**Proteome of flow-sorted bone marrow neutrophils from PBS-injected mice (1 to 326 of 4250)**

Neutrophils were taken from the bone marrow of adult mice five days after an intravenous injection of PBS. They served as uninfected controls in a systemic Candida albicans infection experiment. Cells were enriched magnetically and then sorted as Ly-6G and CD11b high before whole-cell proteomics. The bone marrow holds neutrophils at various stages of maturation, and this population is the reservoir released into the blood.

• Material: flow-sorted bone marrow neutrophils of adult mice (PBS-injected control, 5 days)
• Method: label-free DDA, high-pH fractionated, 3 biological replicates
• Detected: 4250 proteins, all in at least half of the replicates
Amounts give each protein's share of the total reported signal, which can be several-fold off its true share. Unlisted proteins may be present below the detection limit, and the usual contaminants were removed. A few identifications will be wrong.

| rank | gene name | protein name | amount (%) |
| --- | --- | --- | --- |
| 1 | Actb | Actin, cytoplasmic 1 | 6.4 |
| 2 | Ltf | Lactotransferrin | 3.5 |
| 3 | H1-2 | Histone H1.2 | 3.4 |
| 4 | H3c2 | Histone H3.2 | 3.2 |
| 5 | H2bc7/Hist1h2bp/H2bc1 | Histone H2B type 1-F/J/L | 3 |
| 6 | Anxa1 | Annexin A1 | 2.1 |
| 7 | H4c1 | Histone H4 | 2 |
| 8 | Chil3 | Chitinase-like protein 3 | 2 |
| 9 | Pkm | Pyruvate kinase PKM | 1.5 |
| 10 | Myh9 | Myosin-9 | 1.4 |
| 11 | Ngp | Neutrophilic granule protein | 1.3 |
| 12 | Flna | Filamin-A | 1.1 |
| 13 | Tkt | Transketolase | 1 |
| 14 | H1-3 | Histone H1.3 | 0.86 |
| 15 | H1-5 | Histone H1.5 | 0.79 |
| 16 | S100a9 | Protein S100-A9 | 0.79 |
| 17 | Coro1a | Coronin-1A | 0.76 |
| 18 | Eef1a1 | Elongation factor 1-alpha 1 | 0.75 |
| 19 | Lcp1 | Plastin-2 | 0.62 |
| 20 | Arhgdib | Rho GDP-dissociation inhibitor 2 | 0.61 |
| 21 | H1-4 | Histone H1.4 | 0.58 |
| 22 | Aldoa | Fructose-bisphosphate aldolase A | 0.56 |
| 23 | Serpinb1a | Leukocyte elastase inhibitor A | 0.54 |
| 24 | Cd177 | CD177 antigen | 0.54 |
| 25 | Lcn2 | Neutrophil gelatinase-associated lipocalin | 0.53 |
| 26 | Tln1 | Talin-1 | 0.52 |
| 27 | Lta4h | Leukotriene A-4 hydrolase | 0.51 |
| 28 | Pgd | 6-phosphogluconate dehydrogenase, decarboxylating | 0.49 |
| 29 | Vim | Vimentin | 0.48 |
| 30 | Cfl1 | Cofilin-1 | 0.47 |
| 31 | Itgam | Integrin alpha-M | 0.43 |
| 32 | Anxa2 | Annexin A2 | 0.43 |
| 33 | Eno1 | Alpha-enolase | 0.4 |
| 34 | Pgk1 | Phosphoglycerate kinase 1 | 0.39 |
| 35 | Cap1 | Adenylyl cyclase-associated protein 1 | 0.36 |
| 36 | Gsn | Gelsolin | 0.35 |
| 37 | Mmp9 | Matrix metalloproteinase-9 | 0.35 |
| 38 | Pygl | Glycogen phosphorylase, liver form | 0.35 |
| 39 | Hnrnpa2b1 | Heterogeneous nuclear ribonucleoproteins A2/B1 | 0.33 |
| 40 | G6pdx | Glucose-6-phosphate 1-dehydrogenase X | 0.33 |
| 41 | Pfn1 | Profilin-1 | 0.33 |
| 42 | Hmgb2 | High mobility group protein B2 | 0.32 |
| 43 | Hp | Haptoglobin | 0.32 |
| 44 | Tpm3 | Tropomyosin alpha-3 chain | 0.32 |
| 45 | Msn | Moesin | 0.31 |
| 46 | Mpo | Myeloperoxidase | 0.3 |
| 47 | Actr3 | Actin-related protein 3 | 0.29 |
| 48 | Ldha | L-lactate dehydrogenase A chain | 0.29 |
| 49 | Gpi | Glucose-6-phosphate isomerase | 0.28 |
| 50 | Sun2 | SUN domain-containing protein 2 | 0.28 |
| 51 | Itgb2 | Integrin beta-2 | 0.28 |
| 52 | Vcl | Vinculin | 0.27 |
| 53 | Actn4 | Alpha-actinin-4 | 0.27 |
| 54 | Hspa8 | Heat shock cognate 71 kDa protein | 0.26 |
| 55 | Lyz2 | Lysozyme C-2 | 0.26 |
| 56 | Arpc1b | Actin-related protein 2/3 complex subunit 1B | 0.25 |
| 57 | Hsp90ab1 | Heat shock protein HSP 90-beta | 0.25 |
| 58 | Eef2 | Elongation factor 2 | 0.25 |
| 59 | Tubb4b/Tubb4a | Tubulin beta-4B chain | 0.24 |
| 60 | Wdr1 | WD repeat-containing protein 1 | 0.24 |
| 61 | Tuba1b | Tubulin alpha-1B chain | 0.24 |
| 62 | Lmnb1 | Lamin-B1 | 0.23 |
| 63 | Cltc | Clathrin heavy chain 1 | 0.23 |
| 64 | Ywhaz | 14-3-3 protein zeta/delta | 0.23 |
| 65 | Iqgap1 | Ras GTPase-activating-like protein IQGAP1 | 0.22 |
| 66 | Gapdh | Glyceraldehyde-3-phosphate dehydrogenase | 0.22 |
| 67 | Hk3 | Hexokinase-3 | 0.22 |
| 68 | Vcp | Transitional endoplasmic reticulum ATPase | 0.21 |
| 69 | Aldh2 | Aldehyde dehydrogenase, mitochondrial | 0.21 |
| 70 | Sptan1 | Spectrin alpha chain, non-erythrocytic 1 | 0.2 |
| 71 | Rps27a | Ubiquitin-ribosomal protein eS31 fusion protein | 0.2 |
| 72 | Cotl1 | Coactosin-like protein | 0.2 |
| 73 | Ptpn6 | Tyrosine-protein phosphatase non-receptor type 6 | 0.2 |
| 74 | Dstn | Destrin | 0.2 |
| 75 | Mdh2 | Malate dehydrogenase, mitochondrial | 0.19 |
| 76 | Ncf1 | Neutrophil cytosol factor 1 | 0.19 |
| 77 | Dync1h1 | Cytoplasmic dynein 1 heavy chain 1 | 0.19 |
| 78 | Sptbn1 | Spectrin beta chain, non-erythrocytic 1 | 0.18 |
| 79 | Rac2 | Ras-related C3 botulinum toxin substrate 2 | 0.18 |
| 80 | Hcls1 | Hematopoietic lineage cell-specific protein | 0.18 |
| 81 | Gdi2 | Rab GDP dissociation inhibitor beta | 0.17 |
| 82 | Plec | Plectin | 0.17 |
| 83 | Dars1 | Aspartate--tRNA ligase, cytoplasmic | 0.17 |
| 84 | Cybb | NADPH oxidase 2 | 0.17 |
| 85 | Alb | Albumin | 0.16 |
| 86 | Tpi1 | Triosephosphate isomerase | 0.16 |
| 87 | Lbr | Delta(14)-sterol reductase LBR | 0.16 |
| 88 | Gnai2 | Guanine nucleotide-binding protein G(i) subunit alpha-2 | 0.16 |
| 89 | Cdc42 | Cell division control protein 42 homolog | 0.15 |
| 90 | Anxa3 | Annexin A3 | 0.15 |
| 91 | Arpc2 | Actin-related protein 2/3 complex subunit 2 | 0.15 |
| 92 | Ptprc | Receptor-type tyrosine-protein phosphatase C | 0.15 |
| 93 | Actr2 | Actin-related protein 2 | 0.15 |
| 94 | Hnrnpa3 | Heterogeneous nuclear ribonucleoprotein A3 | 0.15 |
| 95 | Elane | Neutrophil elastase | 0.15 |
| 96 | Hspa5 | Endoplasmic reticulum chaperone BiP | 0.15 |
| 97 | Pdia3 | Protein disulfide-isomerase A3 | 0.14 |
| 98 | Gda | Guanine deaminase | 0.14 |
| 99 | Actn1 | Alpha-actinin-1 | 0.14 |
| 100 | Taldo1 | Transaldolase | 0.14 |
| 101 | Atp5f1a | ATP synthase F(1) complex subunit alpha, mitochondrial | 0.14 |
| 102 | Ncf2 | Neutrophil cytosol factor 2 | 0.13 |
| 103 | Gsr | Glutathione reductase, mitochondrial | 0.13 |
| 104 | Uba1 | Ubiquitin-like modifier-activating enzyme 1 | 0.13 |
| 105 | H1-1 | Histone H1.1 | 0.13 |
| 106 | Adpgk | ADP-dependent glucokinase | 0.12 |
| 107 | Hnrnpk | Heterogeneous nuclear ribonucleoprotein K | 0.12 |
| 108 | Fermt3 | Fermitin family homolog 3 | 0.11 |
| 109 | Atp2a3 | Sarcoplasmic/endoplasmic reticulum calcium ATPase 3 | 0.11 |
| 110 | Ckap4 | Cytoskeleton-associated protein 4 | 0.11 |
| 111 | Eif4a1 | Eukaryotic initiation factor 4A-I | 0.11 |
| 112 | Pram1 | PML-RARA-regulated adapter molecule 1 | 0.11 |
| 113 | Rps6ka1 | Ribosomal protein S6 kinase alpha-1 | 0.11 |
| 114 | Prtn3 | Myeloblastin | 0.11 |
| 115 | Rab6a | Ras-related protein Rab-6A | 0.11 |
| 116 | Tuba4a | Tubulin alpha-4A chain | 0.11 |
| 117 | Hsp90b1 | Endoplasmin | 0.11 |
| 118 | H2az2/H2az1 | Histone H2A.V | 0.11 |
| 119 | Gstm1 | Glutathione S-transferase Mu 1 | 0.1 |
| 120 | Cpne3 | Copine-3 | 0.1 |
| 121 | Prdx5 | Peroxiredoxin-5, mitochondrial | 0.1 |
| 122 | Hnrnpu | Heterogeneous nuclear ribonucleoprotein U | 0.1 |
| 123 | Cyba | Cytochrome b-245 light chain | 0.1 |
| 124 | Anxa11 | Annexin A11 | 0.099 |
| 125 | Plcg2 | 1-phosphatidylinositol 4,5-bisphosphate phosphodiesterase gamma-2 | 0.099 |
| 126 | Twf2 | Twinfilin-2 | 0.097 |
| 127 | Nme2 | Nucleoside diphosphate kinase B | 0.096 |
| 128 | Chd2 | Chromodomain-helicase-DNA-binding protein 2 | 0.096 |
| 129 | Ezr | Ezrin | 0.095 |
| 130 | Rps3 | Small ribosomal subunit protein uS3 | 0.095 |
| 131 | Ppia | Peptidyl-prolyl cis-trans isomerase A | 0.093 |
| 132 | Rab1b | Ras-related protein Rab-1B | 0.093 |
| 133 | Fmnl1 | Formin-like protein 1 | 0.093 |
| 134 | Capn1 | Calpain-1 catalytic subunit | 0.092 |
| 135 | Vasp | Vasodilator-stimulated phosphoprotein | 0.09 |
| 136 | Rab11b | Ras-related protein Rab-11B | 0.089 |
| 137 | Anxa5 | Annexin A5 | 0.089 |
| 138 | P4hb | Protein disulfide-isomerase | 0.088 |
| 139 | Pnkp | Bifunctional polynucleotide phosphatase/kinase | 0.087 |
| 140 | Ddx5 | Probable ATP-dependent RNA helicase DDX5 | 0.087 |
| 141 | Mmp8 | Neutrophil collagenase | 0.087 |
| 142 | Myh14 | Myosin-14 | 0.086 |
| 143 | H2bc18 | Histone H2B type 2-B | 0.086 |
| 144 | Alox5ap | Arachidonate 5-lipoxygenase-activating protein | 0.085 |
| 145 | Rhoa/Rhoc | Transforming protein RhoA | 0.085 |
| 146 | Rap1b | Ras-related protein Rap-1b | 0.085 |
| 147 | Ncf4 | Neutrophil cytosol factor 4 | 0.085 |
| 148 | Arpc4 | Actin-related protein 2/3 complex subunit 4 | 0.084 |
| 149 | Rab7a | Ras-related protein Rab-7a | 0.084 |
| 150 | Ncl | Nucleolin | 0.084 |
| 151 | Alox5 | Polyunsaturated fatty acid 5-lipoxygenase | 0.084 |
| 152 | Slc25a5 | ADP/ATP translocase 2 | 0.084 |
| 153 | Ywhae | 14-3-3 protein epsilon | 0.083 |
| 154 | Hnrnpm | Heterogeneous nuclear ribonucleoprotein M | 0.082 |
| 155 | Calr | Calreticulin | 0.081 |
| 156 | Mki67 | Proliferation marker protein Ki-67 | 0.081 |
| 157 | Pdcd6ip | Programmed cell death 6-interacting protein | 0.08 |
| 158 | Atp5f1b | ATP synthase F(1) complex catalytic subunit beta, mitochondrial | 0.079 |
| 159 | Pgam1 | Phosphoglycerate mutase 1 | 0.078 |
| 160 | Ddx39b | Spliceosome RNA helicase Ddx39b | 0.078 |
| 161 | Dock2 | Dedicator of cytokinesis protein 2 | 0.077 |
| 162 | Itgb2l | Integrin beta-2-like protein | 0.077 |
| 163 | Npepps | Puromycin-sensitive aminopeptidase | 0.076 |
| 164 | Ganab | Neutral alpha-glucosidase AB | 0.074 |
| 165 | Rpl6 | Large ribosomal subunit protein eL6 | 0.074 |
| 166 | Myl6 | Myosin light polypeptide 6 | 0.073 |
| 167 | Mapk3 | Mitogen-activated protein kinase 3 | 0.073 |
| 168 | Ctsg | Cathepsin G | 0.073 |
| 169 | Hmgb1 | High mobility group protein B1 | 0.073 |
| 170 | Eif5a/Eif5a2 | Eukaryotic translation initiation factor 5A-1 | 0.072 |
| 171 | Pnp | Purine nucleoside phosphorylase | 0.072 |
| 172 | Ehd1 | EH domain-containing protein 1 | 0.071 |
| 173 | Arrb2 | Beta-arrestin-2 | 0.071 |
| 174 | Samhd1 | Deoxynucleoside triphosphate triphosphohydrolase SAMHD1 | 0.071 |
| 175 | Rpn1 | Dolichyl-diphosphooligosaccharide--protein glycosyltransferase subunit 1 | 0.07 |
| 176 | Apobr | Apolipoprotein B receptor | 0.07 |
| 177 | Hnrnpd | Heterogeneous nuclear ribonucleoprotein D0 | 0.07 |
| 178 | Hp1bp3 | Heterochromatin protein 1-binding protein 3 | 0.07 |
| 179 | Atp6v1a | V-type proton ATPase catalytic subunit A | 0.07 |
| 180 | Sfpq | Splicing factor, proline- and glutamine-rich | 0.069 |
| 181 | Psma7 | Proteasome subunit alpha type-7 | 0.069 |
| 182 | Pak2 | Serine/threonine-protein kinase PAK 2 | 0.069 |
| 183 | Idh1 | Isocitrate dehydrogenase [NADP] cytoplasmic | 0.068 |
| 184 | Myo1f | Unconventional myosin-If | 0.068 |
| 185 | Padi4 | Protein-arginine deiminase type-4 | 0.068 |
| 186 | Acly | ATP-citrate synthase | 0.067 |
| 187 | Cct2 | T-complex protein 1 subunit beta | 0.067 |
| 188 | Vars1 | Valine--tRNA ligase | 0.067 |
| 189 | Dnm2 | Dynamin-2 | 0.067 |
| 190 | Macroh2a1 | Core histone macro-H2A.1 | 0.067 |
| 191 | Canx | Calnexin | 0.066 |
| 192 | Diaph1 | Protein diaphanous homolog 1 | 0.066 |
| 193 | Dock8 | Dedicator of cytokinesis protein 8 | 0.065 |
| 194 | Efhd2 | EF-hand domain-containing protein D2 | 0.065 |
| 195 | Cnn2 | Calponin-2 | 0.064 |
| 196 | Thbs1 | Thrombospondin-1 | 0.064 |
| 197 | Adss1 | Adenylosuccinate synthetase isozyme 1 | 0.063 |
| 198 | Cct8 | T-complex protein 1 subunit theta | 0.063 |
| 199 | Niban1 | Protein Niban 1 | 0.063 |
| 200 | Arhgap45 | Rho GTPase-activating protein 45 | 0.063 |
| 201 | Camp | Cathelicidin antimicrobial peptide | 0.063 |
| 202 | Hnrnpa1 | Heterogeneous nuclear ribonucleoprotein A1 | 0.062 |
| 203 | Myo1g | Unconventional myosin-Ig | 0.062 |
| 204 | Coro7 | Coronin-7 | 0.061 |
| 205 | Ap2b1 | AP-2 complex subunit beta | 0.061 |
| 206 | Lasp1 | LIM and SH3 domain protein 1 | 0.061 |
| 207 | Prdx6 | Peroxiredoxin-6 | 0.061 |
| 208 | Copa | Coatomer subunit alpha | 0.061 |
| 209 | Xdh | Xanthine dehydrogenase/oxidase | 0.061 |
| 210 | Stmn1 | Stathmin | 0.06 |
| 211 | Rpl8 | Large ribosomal subunit protein uL2 | 0.06 |
| 212 | Itgal | Integrin alpha-L | 0.059 |
| 213 | Hsp90aa1 | Heat shock protein HSP 90-alpha | 0.059 |
| 214 | Atp6v1b2 | V-type proton ATPase subunit B, brain isoform | 0.059 |
| 215 | Il16 | Pro-interleukin-16 | 0.059 |
| 216 | Uggt1 | UDP-glucose:glycoprotein glucosyltransferase 1 | 0.059 |
| 217 | Syk | Tyrosine-protein kinase SYK | 0.059 |
| 218 | Rps4x | Small ribosomal subunit protein eS4 | 0.058 |
| 219 | Rnpep | Aminopeptidase B | 0.058 |
| 220 | Aprt | Adenine phosphoribosyltransferase | 0.057 |
| 221 | Inpp5d | Phosphatidylinositol 3,4,5-trisphosphate 5-phosphatase 1 | 0.057 |
| 222 | Pde2a | cGMP-dependent 3',5'-cyclic phosphodiesterase | 0.057 |
| 223 | Hnrnpf | Heterogeneous nuclear ribonucleoprotein F | 0.056 |
| 224 | Nherf1 | Na(+)/H(+) exchange regulatory cofactor NHE-RF1 | 0.056 |
| 225 | Skap2 | Src kinase-associated phosphoprotein 2 | 0.056 |
| 226 | Cct3 | T-complex protein 1 subunit gamma | 0.056 |
| 227 | Cct5 | T-complex protein 1 subunit epsilon | 0.056 |
| 228 | Ppp2r1a | Serine/threonine-protein phosphatase 2A 65 kDa regulatory subunit A alpha isoform | 0.056 |
| 229 | Arhgef1 | Rho guanine nucleotide exchange factor 1 | 0.055 |
| 230 | Got2 | Aspartate aminotransferase, mitochondrial | 0.055 |
| 231 | Mdh1 | Malate dehydrogenase, cytoplasmic | 0.055 |
| 232 | Rps2 | Small ribosomal subunit protein uS5 | 0.055 |
| 233 | Snrnp200 | U5 small nuclear ribonucleoprotein 200 kDa helicase | 0.054 |
| 234 | Rps7 | Small ribosomal subunit protein eS7 | 0.054 |
| 235 | Hsd11b1 | 11-beta-hydroxysteroid dehydrogenase 1 | 0.053 |
| 236 | Cct4 | T-complex protein 1 subunit delta | 0.053 |
| 237 | Stk4 | Serine/threonine-protein kinase 4 | 0.053 |
| 238 | Nbeal2 | Neurobeachin-like protein 2 | 0.053 |
| 239 | Flot1 | Flotillin-1 | 0.053 |
| 240 | Rps13 | Small ribosomal subunit protein uS15 | 0.053 |
| 241 | Cyrib | CYFIP-related Rac1 interactor B | 0.052 |
| 242 | Plbd1 | Phospholipase B-like 1 | 0.052 |
| 243 | Stip1 | Stress-induced-phosphoprotein 1 | 0.052 |
| 244 | Flot2 | Flotillin-2 | 0.052 |
| 245 | Tpt1 | Translationally-controlled tumor protein | 0.052 |
| 246 | Cyfip2 | Cytoplasmic FMR1-interacting protein 2 | 0.051 |
| 247 | Arhgdia | Rho GDP-dissociation inhibitor 1 | 0.051 |
| 248 | Pglyrp1 | Peptidoglycan recognition protein 1 | 0.051 |
| 249 | Pcbp1 | Poly(rC)-binding protein 1 | 0.051 |
| 250 | Pabpc1 | Polyadenylate-binding protein 1 | 0.051 |
| 251 | Clic1 | Chloride intracellular channel protein 1 | 0.051 |
| 252 | Rps6 | Small ribosomal subunit protein eS6 | 0.05 |
| 253 | Fgr | Tyrosine-protein kinase Fgr | 0.05 |
| 254 | Prpf8 | Pre-mRNA-processing-splicing factor 8 | 0.049 |
| 255 | Eif3a | Eukaryotic translation initiation factor 3 subunit A | 0.049 |
| 256 | Nckap1l | Nck-associated protein 1-like | 0.049 |
| 257 | Ppp1ca | Serine/threonine-protein phosphatase PP1-alpha catalytic subunit | 0.049 |
| 258 | Retnlg | Resistin-like gamma | 0.049 |
| 259 | Plin3 | Perilipin-3 | 0.048 |
| 260 | Hck | Tyrosine-protein kinase HCK | 0.048 |
| 261 | Ptgr1 | Prostaglandin reductase 1 | 0.048 |
| 262 | Smc1a | Structural maintenance of chromosomes protein 1A | 0.048 |
| 263 | Snd1 | Staphylococcal nuclease domain-containing protein 1 | 0.048 |
| 264 | Ppib | Peptidyl-prolyl cis-trans isomerase B | 0.048 |
| 265 | Tcp1 | T-complex protein 1 subunit alpha | 0.048 |
| 266 | Dhx15 | ATP-dependent RNA helicase DHX15 | 0.048 |
| 267 | Arhgap1 | Rho GTPase-activating protein 1 | 0.048 |
| 268 | Psma1 | Proteasome subunit alpha type-1 | 0.048 |
| 269 | Srsf1 | Serine/arginine-rich splicing factor 1 | 0.048 |
| 270 | Hexb | Beta-hexosaminidase subunit beta | 0.048 |
| 271 | Vav1 | Proto-oncogene vav | 0.047 |
| 272 | Hspa4 | Heat shock 70 kDa protein 4 | 0.047 |
| 273 | Rab44 | Ras-related protein Rab-44 | 0.047 |
| 274 | Fus | RNA-binding protein FUS | 0.047 |
| 275 | Sqor | Sulfide:quinone oxidoreductase, mitochondrial | 0.047 |
| 276 | Olfm4 | Olfactomedin-4 | 0.047 |
| 277 | Tmpo | Lamina-associated polypeptide 2, isoforms alpha/zeta | 0.046 |
| 278 | Commd2 | COMM domain-containing protein 2 | 0.046 |
| 279 | Aldh3b1 | Aldehyde dehydrogenase family 3 member B1 | 0.046 |
| 280 | Capzb | F-actin-capping protein subunit beta | 0.046 |
| 281 | Set | Protein SET | 0.046 |
| 282 | Nono | Non-POU domain-containing octamer-binding protein | 0.046 |
| 283 | Rps16 | Small ribosomal subunit protein uS9 | 0.046 |
| 284 | Rpl3 | Large ribosomal subunit protein uL3 | 0.045 |
| 285 | Add3 | Gamma-adducin | 0.045 |
| 286 | Ddx3x/D1Pas1 | ATP-dependent RNA helicase DDX3X | 0.045 |
| 287 | Pa2g4 | Proliferation-associated protein 2G4 | 0.045 |
| 288 | Prkcd | Protein kinase C delta type | 0.045 |
| 289 | Rpl5 | Large ribosomal subunit protein uL18 | 0.044 |
| 290 | Txn | Thioredoxin | 0.044 |
| 291 | Irag2 | Inositol 1,4,5-triphosphate receptor associated 2 | 0.044 |
| 292 | Rab3d | Ras-related protein Rab-3D | 0.044 |
| 293 | Sf3b3 | Splicing factor 3B subunit 3 | 0.044 |
| 294 | Mtx2 | Metaxin-2 | 0.044 |
| 295 | Acsl1 | Long-chain-fatty-acid--CoA ligase 1 | 0.044 |
| 296 | Hnrnpc | Heterogeneous nuclear ribonucleoproteins C1/C2 | 0.044 |
| 297 | Srsf3 | Serine/arginine-rich splicing factor 3 | 0.044 |
| 298 | Cct6a | T-complex protein 1 subunit zeta | 0.044 |
| 299 | Rps25 | Small ribosomal subunit protein eS25 | 0.044 |
| 300 | Msra | Mitochondrial peptide methionine sulfoxide reductase | 0.044 |
| 301 | Ccdc88b | Coiled-coil domain-containing protein 88B | 0.043 |
| 302 | Mcm3 | DNA replication licensing factor MCM3 | 0.043 |
| 303 | Hexa | Beta-hexosaminidase subunit alpha | 0.043 |
| 304 | Vps35 | Vacuolar protein sorting-associated protein 35 | 0.043 |
| 305 | Rps9 | Small ribosomal subunit protein uS4 | 0.043 |
| 306 | Svil | Supervillin | 0.042 |
| 307 | Hk2 | Hexokinase-2 | 0.042 |
| 308 | Copb1 | Coatomer subunit beta | 0.042 |
| 309 | Dhx9 | ATP-dependent RNA helicase A | 0.042 |
| 310 | Kpnb1 | Importin subunit beta-1 | 0.042 |
| 311 | Gpd2 | Glycerol-3-phosphate dehydrogenase, mitochondrial | 0.042 |
| 312 | Ada | Adenosine deaminase | 0.042 |
| 313 | Rnh1 | Ribonuclease inhibitor | 0.041 |
| 314 | Arhgap4 | Rho GTPase activating protein 4 | 0.041 |
| 315 | Eml2 | Echinoderm microtubule-associated protein-like 2 | 0.041 |
| 316 | Eif4a3 | Eukaryotic initiation factor 4A-III | 0.041 |
| 317 | Rplp0 | Large ribosomal subunit protein uL10 | 0.041 |
| 318 | Hnrnpul2 | Heterogeneous nuclear ribonucleoprotein U-like protein 2 | 0.041 |
| 319 | Stxbp2 | Syntaxin-binding protein 2 | 0.041 |
| 320 | Ywhah | 14-3-3 protein eta | 0.041 |
| 321 | Chi3l1 | Chitinase-3-like protein 1 | 0.041 |
| 322 | Hnrnpl | Heterogeneous nuclear ribonucleoprotein L | 0.041 |
| 323 | Lsp1 | Lymphocyte-specific protein 1 | 0.04 |
| 324 | Numa1 | Nuclear mitotic apparatus protein 1 | 0.04 |
| 325 | Usp5 | Ubiquitin carboxyl-terminal hydrolase 5 | 0.04 |
| 326 | Cct7 | T-complex protein 1 subunit eta | 0.04 |

Cytoskeletal actin and nuclear histones sit at the top, alongside granule cargo such as lactotransferrin, neutrophilic granule protein, lipocalin-2, MMP-9 and myeloperoxidase, and the calprotectin subunit S100-A9. Chitinase-like protein 3 and CD177 are also prominent; both are characteristic of mouse neutrophils. Complement C3 and haptoglobin are among the abundant proteins and may partly reflect plasma proteins carried along from the marrow.